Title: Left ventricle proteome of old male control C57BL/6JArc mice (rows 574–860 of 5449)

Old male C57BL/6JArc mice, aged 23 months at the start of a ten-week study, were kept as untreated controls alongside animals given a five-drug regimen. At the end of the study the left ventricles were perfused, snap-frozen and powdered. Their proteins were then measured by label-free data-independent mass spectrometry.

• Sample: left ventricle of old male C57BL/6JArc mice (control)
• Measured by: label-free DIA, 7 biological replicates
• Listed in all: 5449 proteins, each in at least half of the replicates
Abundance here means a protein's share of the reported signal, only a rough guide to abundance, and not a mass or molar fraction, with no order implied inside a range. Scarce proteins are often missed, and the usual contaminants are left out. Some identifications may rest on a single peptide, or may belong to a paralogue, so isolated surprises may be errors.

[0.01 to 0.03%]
symbol	name
Abcb8	Mitochondrial potassium channel ATP-binding subunit
Abhd11	sn-1-specific diacylglycerol lipase ABHD11
Acaa1a	3-ketoacyl-CoA thiolase A, peroxisomal
Acp1	Low molecular weight phosphotyrosine protein phosphatase
Actn4	Alpha-actinin-4
Actr1a	Alpha-centractin
Actr2	Actin-related protein 2
Adhfe1	Hydroxyacid-oxoacid transhydrogenase, mitochondrial
Agk	Acylglycerol kinase, mitochondrial
Agpat3	1-acyl-sn-glycerol-3-phosphate acyltransferase gamma
Ahcy	Adenosylhomocysteinase
Akr1b7	Aldo-keto reductase family 1 member B7
Akr1b8	Aldose reductase-related protein 2
Akr7a2	Aflatoxin B1 aldehyde reductase member 2
Ank1	Ankyrin-1
Anp32a	Acidic leucine-rich nuclear phosphoprotein 32 family member A
Anxa11	Annexin A11
Anxa7	Annexin A7
Apoa4	Apolipoprotein A-IV
Apobec2	C->U-editing enzyme APOBEC-2
Apoh	Beta-2-glycoprotein 1
Arf2	ADP-ribosylation factor 2
Arhgap31	Rho GTPase-activating protein 31
Arl6ip5	PRA1 family protein 3
Arl8b	ADP-ribosylation factor-like protein 8B
Arpc4	Actin-related protein 2/3 complex subunit 4
Asrgl1	Isoaspartyl peptidase/L-asparaginase
Atp5pf	ATP synthase peripheral stalk subunit F6, mitochondrial
Axl	Tyrosine-protein kinase receptor UFO
Bcam	Basal cell adhesion molecule
Bpgm	Bisphosphoglycerate mutase
Bphl	Serine hydrolase BPHL
C3	Complement C3
Calm1/Calm2/Calm3	Calmodulin-1
Camk2d	Calcium/calmodulin-dependent protein kinase type II subunit delta
Cand2	Cullin-associated NEDD8-dissociated protein 2
Cbr1	Carbonyl reductase [NADPH] 1
Cct2	T-complex protein 1 subunit beta
Cct3	T-complex protein 1 subunit gamma
Cct7	T-complex protein 1 subunit eta
Cdc42	Cell division control protein 42 homolog
Cep290	Centrosomal protein of 290 kDa
Ces1c	Carboxylesterase 1C
Cisd3	CDGSH iron-sulfur domain-containing protein 3, mitochondrial
Cltc	Clathrin heavy chain 1
Cmc2	COX assembly mitochondrial protein 2 homolog
Col5a1	Collagen alpha-1(V) chain
Comt	Catechol O-methyltransferase
Coq7	NADPH-dependent 3-demethoxyubiquinone 3-hydroxylase, mitochondrial
Cox17	Cytochrome c oxidase copper chaperone
Cp	Ceruloplasmin
Crip1	Cysteine-rich protein 1
Crocc	Rootletin
Ctnna1	Catenin alpha-1
Cyb5a	Cytochrome b5
Cyb5r3	NADH-cytochrome b5 reductase 3
Dag1	Dystroglycan 1
Dctn2	Dynactin subunit 2
Ddx3x	ATP-dependent RNA helicase DDX3X
Ddx5	Probable ATP-dependent RNA helicase DDX5
Dguok	Deoxyguanosine kinase, mitochondrial
Dhrs11	Dehydrogenase/reductase SDR family member 11
Dhrs7c	Dehydrogenase/reductase SDR family member 7C
Dmac1	Distal membrane-arm assembly complex protein 1
Dnm1l	Dynamin-1-like protein
Dnpep	Aspartyl aminopeptidase
Dpt	Dermatopontin
Dpysl2	Dihydropyrimidinase-related protein 2
Echdc2	Enoyl-CoA hydratase domain-containing protein 2, mitochondrial
Echdc3	Enoyl-CoA hydratase domain-containing protein 3, mitochondrial
Eef1a1	Elongation factor 1-alpha 1
Eef1b	Elongation factor 1-beta
Eloc	Elongin-C
Ephx1	Epoxide hydrolase 1
Eppk1	Epiplakin
Ethe1	Persulfide dioxygenase ETHE1, mitochondrial
Fah	Fumarylacetoacetase
Fam210a	Protein FAM210A
Fau	Ubiquitin-like FUBI-ribosomal protein eS30 fusion protein
Fech	Ferrochelatase, mitochondrial
Fgg	Fibrinogen gamma chain
Fhl1	Four and a half LIM domains protein 1
Fitm1	Fat storage-inducing transmembrane protein 1
Fitm2	Acyl-coenzyme A diphosphatase FITM2
Flna	Filamin-A
Fundc2	FUN14 domain-containing protein 2
Gart	Trifunctional purine biosynthetic protein adenosine-3
Gatc	Glutamyl-tRNA(Gln) amidotransferase subunit C, mitochondrial
Gbe1	1,4-alpha-glucan-branching enzyme
Gdi1	Rab GDP dissociation inhibitor alpha
Ghitm	Growth hormone-inducible transmembrane protein
Glod4	Glyoxalase domain-containing protein 4
Glrx3	Glutaredoxin-3
Gmpr	GMP reductase 1
Gpd1l	Glycerol-3-phosphate dehydrogenase 1-like protein
Gpx1	Glutathione peroxidase 1
Gsn	Gelsolin
Gstz1	Maleylacetoacetate isomerase
Gys1	Glycogen [starch] synthase, muscle
H1-5	Histone H1.5
H2az1/H2az2	Histone H2A.Z
Hmgb1	High mobility group protein B1
Hmgcl	Hydroxymethylglutaryl-CoA lyase, mitochondrial
Hnrnpa3	Heterogeneous nuclear ribonucleoprotein A3
Hnrnpab	Heterogeneous nuclear ribonucleoprotein A/B
Hnrnpd	Heterogeneous nuclear ribonucleoprotein D0
Hsd17b4	Peroxisomal multifunctional enzyme type 2
Hspa4	Heat shock 70 kDa protein 4
Hspb2	Heat shock protein beta-2
Htra2	Serine protease HTRA2, mitochondrial
Idh1	Isocitrate dehydrogenase [NADP] cytoplasmic
Isca2	Iron-sulfur cluster assembly 2 homolog, mitochondrial
Itga7	Integrin alpha-7
Itgb1	Integrin beta-1
Jph2	Junctophilin-2
Klhl41	Kelch-like protein 41
L2hgdh	L-2-hydroxyglutarate dehydrogenase, mitochondrial
Lap3	Cytosol aminopeptidase
Lpl	Lipoprotein lipase
Ly6c1	Lymphocyte antigen 6C1
Macf1	Microtubule-actin cross-linking factor 1, isoforms 1/2/3/4
Maoa	Amine oxidase [flavin-containing] A
Map4	Microtubule-associated protein 4
Mcee	Methylmalonyl-CoA epimerase, mitochondrial
Mcts1	Malignant T-cell-amplified sequence 1
Mgll	Monoglyceride lipase
Mgst1	Microsomal glutathione S-transferase 1
Mlip	Muscular LMNA-interacting protein
Mrpl12	Large ribosomal subunit protein bL12m
Mrpl9	Large ribosomal subunit protein bL9m
Mrrf	Ribosome-recycling factor, mitochondrial
Msra	Mitochondrial peptide methionine sulfoxide reductase
Msrb2	Methionine-R-sulfoxide reductase B2, mitochondrial
mt-Co3	Cytochrome c oxidase subunit 3
Mtco1	Cytochrome c oxidase subunit 1
Mtx1	Metaxin-1
Mug1	Murinoglobulin-1
Myo1c	Unconventional myosin-Ic
Nap1l4	Nucleosome assembly protein 1-like 4
Naxd	ATP-dependent (S)-NAD(P)H-hydrate dehydratase
Ndufa1	NADH dehydrogenase [ubiquinone] 1 alpha subcomplex subunit 1
Ndufab1	Acyl carrier protein, mitochondrial
Ndufaf2	NADH dehydrogenase [ubiquinone] 1 alpha subcomplex assembly factor 2
Ndufaf3	NADH dehydrogenase [ubiquinone] 1 alpha subcomplex assembly factor 3
Ndufaf4	NADH dehydrogenase [ubiquinone] 1 alpha subcomplex assembly factor 4
Nfu1	NFU1 iron-sulfur cluster scaffold homolog, mitochondrial
Nit2	Omega-amidase NIT2
Npepps	Puromycin-sensitive aminopeptidase
Nrap	Nebulin-related-anchoring protein
Nt5c3a	Cytosolic 5'-nucleotidase 3A
Nutf2	Nuclear transport factor 2
Opa3	Optic atrophy 3 protein homolog
Oxnad1	Oxidoreductase NAD-binding domain-containing protein 1
P06330	Ig heavy chain V region AC38 205.12
P4hb	Protein disulfide-isomerase
Pacsin3	Protein kinase C and casein kinase II substrate protein 3
Pafah1b1	Platelet-activating factor acetylhydrolase IB subunit beta
Paics	Bifunctional phosphoribosylaminoimidazole carboxylase/phosphoribosylaminoimidazole succinocarboxamide synthetase
Pc	Pyruvate carboxylase, mitochondrial
Pcmt1	Protein-L-isoaspartate(D-aspartate) O-methyltransferase
Pdia6	Protein disulfide-isomerase A6
Pgm5	Phosphoglucomutase-like protein 5
Phka2	Phosphorylase b kinase regulatory subunit alpha, liver isoform
Plpbp	Pyridoxal phosphate homeostasis protein
Pm20d2	Xaa-Arg dipeptidase
Pmpca	Mitochondrial-processing peptidase subunit alpha
Pmpcb	Mitochondrial-processing peptidase subunit beta
Poglut1	Protein O-glucosyltransferase 1
Ppa1	Inorganic pyrophosphatase
Ppp1cb	Serine/threonine-protein phosphatase PP1-beta catalytic subunit
Prkar1a	cAMP-dependent protein kinase type I-alpha regulatory subunit
Psma4	Proteasome subunit alpha type-4
Psma5	Proteasome subunit alpha type-5
Psma6	Proteasome subunit alpha type-6
Psma7	Proteasome subunit alpha type-7
Psmb1	Proteasome subunit beta type-1
Psmb6	Proteasome subunit beta type-6
Psmc3	26S proteasome regulatory subunit 6A
Psmc4	26S proteasome regulatory subunit 6B
Psmc5	26S proteasome regulatory subunit 8
Psmd14	26S proteasome non-ATPase regulatory subunit 14
Psme1	Proteasome activator complex subunit 1
Ptgds	Prostaglandin-H2 D-isomerase
Ptgr3	Prostaglandin reductase-3
Pygl	Glycogen phosphorylase, liver form
Rab14	Ras-related protein Rab-14
Rab1a	Ras-related protein Rab-1A
Rab6a	Ras-related protein Rab-6A
Rab7a	Ras-related protein Rab-7a
Rpl10a	Large ribosomal subunit protein uL1
Rpl11	Large ribosomal subunit protein uL5
Rpl12	Large ribosomal subunit protein uL11
Rpl13a	Large ribosomal subunit protein uL13
Rpl17	Large ribosomal subunit protein uL22
Rpl19	Large ribosomal subunit protein eL19
Rpl23	Large ribosomal subunit protein uL14
Rpl23a	Large ribosomal subunit protein uL23
Rpl26	Large ribosomal subunit protein uL24
Rpl27	Large ribosomal subunit protein eL27
Rpl30	Large ribosomal subunit protein eL30
Rpl31	Large ribosomal subunit protein eL31
Rpl34	Large ribosomal subunit protein eL34
Rpl35	Large ribosomal subunit protein uL29
Rpl36	Large ribosomal subunit protein eL36
Rpl36a	Large ribosomal subunit protein eL42
Rpl4	Large ribosomal subunit protein uL4
Rpl5	Large ribosomal subunit protein uL18
Rplp0	Large ribosomal subunit protein uL10
Rps11	Small ribosomal subunit protein uS17
Rps12	Small ribosomal subunit protein eS12
Rps15a	Small ribosomal subunit protein uS8
Rps16	Small ribosomal subunit protein uS9
Rps17	Small ribosomal subunit protein eS17
Rps20	Small ribosomal subunit protein uS10
Rps23	Small ribosomal subunit protein uS12
Rps26	Small ribosomal subunit protein eS26
Rps27	Small ribosomal subunit protein eS27
Rps3a	Small ribosomal subunit protein eS1
Rps5	Small ribosomal subunit protein uS7
Rps6	Small ribosomal subunit protein eS6
Rps7	Small ribosomal subunit protein eS7
Rps9	Small ribosomal subunit protein uS4
Rras2	Ras-related protein R-Ras2
Rtn3	Reticulon-3
Rtn4	Reticulon-4
Rtn4ip1	NAD(P)H oxidoreductase RTN4IP1, mitochondrial
S100a1	Protein S100-A1
Sar1b	Small COPII coat GTPase SAR1B
Sccpdh	Saccharopine dehydrogenase-like oxidoreductase
Sema4b	Semaphorin-4B
Serbp1	SERPINE1 mRNA-binding protein 1
Serpinh1	Serpin H1
Sgca	Alpha-sarcoglycan
Sgcd	Delta-sarcoglycan
Sgcg	Gamma-sarcoglycan
Sh3bgr	SH3 domain-binding glutamic acid-rich protein
Sirt5	NAD-dependent protein deacylase sirtuin-5, mitochondrial
Slc27a1	Long-chain fatty acid transport protein 1
Slc2a4	Solute carrier family 2, facilitated glucose transporter member 4
Slc4a1	Band 3 anion transport protein
Slc8a1	Sodium/calcium exchanger 1
Slirp	SRA stem-loop-interacting RNA-binding protein, mitochondrial
Slmap	Sarcolemmal membrane-associated protein
Smim20	Small integral membrane protein 20
Snf8	Vacuolar-sorting protein SNF8
Snta1	Alpha-1-syntrophin
Sord	Sorbitol dehydrogenase
Sqor	Sulfide:quinone oxidoreductase, mitochondrial
Sri	Sorcin
Ssbp1	Single-stranded DNA-binding protein, mitochondrial
St13	Hsc70-interacting protein
Stard8	StAR-related lipid transfer protein 8
Stip1	Stress-induced-phosphoprotein 1
Stom	Stomatin
Suox	Sulfite oxidase, mitochondrial
Synpo	Synaptopodin
Taco1	Translational activator of cytochrome c oxidase 1
Tagln	Transgelin
Taldo1	Transaldolase
Tango2	Transport and Golgi organization 2 homolog
Tecr	Very-long-chain enoyl-CoA reductase
Tecrl	Trans-2,3-enoyl-CoA reductase-like
Tfam	Transcription factor A, mitochondrial
Timm44	Mitochondrial import inner membrane translocase subunit TIM44
Timm50	Mitochondrial import inner membrane translocase subunit TIM50
Tln1	Talin-1
Tln2	Talin-2
Tmem126a	Transmembrane protein 126A
Tmem143	Transmembrane protein 143
Tmem205	Transmembrane protein 205
Tmem65	Transmembrane protein 65
Tns1	Tensin-1
Tpm2	Tropomyosin beta chain
Tpm3	Tropomyosin alpha-3 chain
Tpt1	Translationally-controlled tumor protein
Tsfm	Elongation factor Ts, mitochondrial
Tubb2a	Tubulin beta-2A chain
Txnl1	Thioredoxin-like protein 1
Txnrd2	Thioredoxin reductase 2, mitochondrial
Ube2d3	Ubiquitin-conjugating enzyme E2 D3
Ube2l3	Ubiquitin-conjugating enzyme E2 L3
Ube2v1	Ubiquitin-conjugating enzyme E2 variant 1
Uvrag	UV radiation resistance-associated protein
Vcan	Versican core protein
Vps35	Vacuolar protein sorting-associated protein 35
Washc4	WASH complex subunit 4
Ybx1	Y-box-binding protein 1